Title: Arabidopsis thaliana DNA-directed RNA polymerase subunit alpha (rpoA)

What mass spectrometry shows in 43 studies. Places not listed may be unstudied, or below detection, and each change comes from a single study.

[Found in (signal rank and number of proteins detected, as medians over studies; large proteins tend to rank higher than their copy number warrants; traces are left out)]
  rosette  no. 920 of 3800 (3 studies, 360 to 1600)
  shoot  no. 1500 of 4400 (5 studies, 440 to 2200)
  seedling  no. 1400 of 3800 (16 studies, middle half 1000 to 1600)
  whole plant  no. 1800 of 4600 (5 studies, 1200 to 3800)
  leaf  no. 1500 of 2900 (6 studies, 900 to 2200)
  seed  no. 2600 of 7800 (1 study)
  seedling (Arabidopsis thaliana with Actinacidiphila bryophytorum)  no. 1500 of 2400 (1 study)

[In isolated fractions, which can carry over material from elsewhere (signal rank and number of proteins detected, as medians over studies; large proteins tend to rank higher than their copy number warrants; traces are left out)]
  shoot, thylakoids  no. 420 of 2600 (1 study)
  inflorescence, nuclei-enriched extract  no. 550 of 3200 (1 study)
  leaf, thylakoid membranes  no. 460 of 2000 (1 study)
  leaf, cell wall  no. 510 of 2300 (1 study)
  seed, monosomes  no. 1900 of 6300 (1 study)
  seed, polysomes  no. 1900 of 6400 (1 study)

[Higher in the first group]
  imbibed (48 h) vs freshly harvested seeds, polysomal fraction, in seeds of Arabidopsis thaliana accession Col-0: 10× (n=3)
  clpc1 mutant vs wild type, in seedlings of Arabidopsis thaliana Col-0: 1.7× (n=3)
  24 h white light vs 0 h (etiolated), in whole seedlings of Arabidopsis thaliana Col-0 grown 3 days in the dark: 2.7× (n=3)
  48 h white light vs 0 h (etiolated), in whole seedlings of Arabidopsis thaliana Col-0 grown 3 days in the dark: 4.1× (n=3)
  72 h white light vs 0 h (etiolated), in whole seedlings of Arabidopsis thaliana Col-0 grown 3 days in the dark: 3.5× (n=3)
  96 h white light vs 0 h (etiolated), in whole seedlings of Arabidopsis thaliana Col-0 grown 3 days in the dark: 3.4× (n=3)
  carbon starvation vs control with carbon, in Arabidopsis thaliana Col-0 plants: 1.8× (n=4)
  carbon starvation vs control with carbon, in atg5 knockout, in Arabidopsis thaliana plants: 1.6× (n=4)
  carbon starvation vs control with carbon, in atg7 knockout, in Arabidopsis thaliana plants: 1.6× (n=4)

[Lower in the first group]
  imbibed (48 h) vs after-ripened seeds, monosomal fraction, in seeds of Arabidopsis thaliana accession Cvi-0: 3.7× (n=3)
  Cvi-0 vs Col-0, imbibed seeds, monosomal fraction, in seeds of Arabidopsis thaliana accession Cvi-0 vs seeds of Arabidopsis thaliana accession Col-0: 8.9× (n=3)
  Cvi-0 vs Col-0, imbibed seeds, polysomal fraction, in seeds of Arabidopsis thaliana accession Cvi-0 vs seeds of Arabidopsis thaliana accession Col-0: 5.4× (n=3)
  bpg2 mutant with heterozygous uS10c deletion vs wild type, in 3-day-old Arabidopsis thaliana seedlings: 2.4× (n=3)
  lincomycin vs untreated, in Col-0, in 6-day-old Arabidopsis thaliana Col-0 seedlings: quantified only in Col-0 control (n=3)
  nitrogen starvation vs control with nitrogen, in Arabidopsis thaliana Col-0 plants: 4.3× (n=4)
  nitrogen starvation vs control with nitrogen, in atg5 knockout, in Arabidopsis thaliana plants: 12× (n=4)
  nitrogen starvation vs control with nitrogen, in atg7 knockout, in Arabidopsis thaliana plants: 8.9× (n=4)
  carbon starvation vs control with carbon, in atg8 nine-gene mutant, in Arabidopsis thaliana plants: 3.9× (n=4)
  nitrogen starvation vs control with nitrogen, in atg8 nine-gene mutant, in Arabidopsis thaliana plants: 9.4× (n=4)

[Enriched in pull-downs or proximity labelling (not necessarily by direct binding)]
  YFP-RH3 pull-down vs untransformed control, Pst DC3000 hrcC- inoculated, in anti-GFP pull-downs from leaves of adult Arabidopsis thaliana plants inoculated with Pseudomonas syringae pv. tomato DC3000 hrcC-: 7.4× (n=3)
  YFP-RH3 pull-down vs untransformed control, Pst DC3000 (HopZ1a) inoculated, in anti-GFP pull-downs from leaves of adult Arabidopsis thaliana plants inoculated with Pseudomonas syringae pv. tomato DC3000 (HopZ1a): 3.4× (n=3)
  GAPCP1-GFP pull-down vs GFP alone, in anti-GFP pull-downs of granule-enriched lysate from Arabidopsis thaliana seedlings grown in liquid culture at room temperature: quantified only in GAPCP1-GFP (n=4)
  ERC1-TurboID pull-down vs TurboID alone, in streptavidin pull-downs of biotinylated proteins from Arabidopsis thaliana seedlings expressing TurboID: 3.3× (n=3)